# Neurospora crassa NCU02181 – 40S ribosomal protein S4 [Q7SE03]

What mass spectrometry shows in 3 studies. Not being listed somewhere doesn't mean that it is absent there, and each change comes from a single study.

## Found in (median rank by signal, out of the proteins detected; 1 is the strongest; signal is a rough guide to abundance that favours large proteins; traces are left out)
cultured cells	no. 36 of 3200 (2 studies, 27 to 44)
mycelium	no. 72 of 3600 (1 study)
conidia	no. 110 of 3600 (1 study)